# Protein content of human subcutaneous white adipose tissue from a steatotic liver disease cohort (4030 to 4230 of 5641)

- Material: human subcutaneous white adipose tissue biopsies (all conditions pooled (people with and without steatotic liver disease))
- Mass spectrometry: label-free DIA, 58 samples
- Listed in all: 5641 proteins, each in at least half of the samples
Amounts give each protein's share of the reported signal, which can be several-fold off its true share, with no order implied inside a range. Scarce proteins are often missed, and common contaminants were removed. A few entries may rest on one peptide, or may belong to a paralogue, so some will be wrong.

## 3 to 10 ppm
ABCA6; ABCB6; ACAP2; ACOX3; ADGRF5; ALG11; ANKRD44; APLP2; AQP1; ARB2A; ARHGAP10; ARHGAP4; ARHGEF12; ARHGEF40; ARMCX1; BABAM2; BCL10; BMP2K; BRD3; BUD31; C15orf40; CCDC127.
CDH11; CDK6; CERS2; CFHR4; CGGBP1; CLASP2; COG4; COG5; COLEC11; CRELD2; CRLF3; CTPS2; CWC27; DAPK3; DENND10; DGKA; DHCR24; DHX38; DKC1; DPF2; DRP2; DUSP22.
E2F4; EBNA1BP2; FAM234A; FDX2; FILIP1L; GALE; GATAD2B; GIGYF2; GIMAP7; GLRX5; GLUD2; GOLPH3; GOPC; GOSR1; GRK3; GSKIP; GTF2F2; HECTD3; HGH1; HPGD; HRC; IDI1.
IFIT2; IFIT5; IFT20; IGHV1-2; IGKV2-40/IGKV2D-40; IL6ST; IQSEC1; IRF2BP1; ISY1; ITCH; ITFG1; KIAA1671; KIF16B; KRTCAP2; LARP4B; LARP7; LLGL1; LRRC25; LRRC40; MAN2C1; MAP2K3; MARCO.
MCRIP1; MEMO1; METAP1; MFN1; MID1; MINK1; MMAA; MMGT1; MOCS1; MRPL24; MRPL38; MRPL4; MRPS6; MTSS1; MUSTN1; MYO5A; NBAS; NBEAL1; NCKIPSD; NDUFA3; NEMF; NFIX.
NFKBIA; NKIRAS2; NRBP2; NUB1; NUP133; NUP155; NUP205; OAT; OGA; OGFR; PAF1; PAPSS1; PCBP3; PCTP; PDS5A; PHACTR2; PHYH; PIP5K1C; PKN1; PLCG1; PLEKHF2; PLSCR4.
POGLUT1; POGZ; POLR2L; PPP3CC; PRAP1; PRPF31; PSMG3; PTPMT1; PUS1; PVR; PWP1; RAB30; RAP1GDS1; RBM4; RBMXL1; REPS1; RFT1; RGCC; RGPD3; RHOT2; RIPOR1; RNF146.
RNF214; RRS1; RUSF1; SCFD2; SCYL2; SEH1L; SELENOO; SELP; SIGMAR1; SKAP2; SLC2A3; SLC39A7; SMU1; SNRNP40; SNX11; SNX16; STK10; STK25; STXBP2; SUPV3L1; SYK; TAP2.
TBC1D2B; TBL1XR1; TCEAL4; TEX264; TFIP11; THBS3; TLCD2; TP53I11; TRAPPC12; TREML1; TRIM3; TRMT10C; TSSC4; TUBGCP3; UBXN7; USP10; VWA8; WDR43; WDR48; YPEL5; YTHDF1; ZFP91.
ZFR; ZNF512; ZNF622.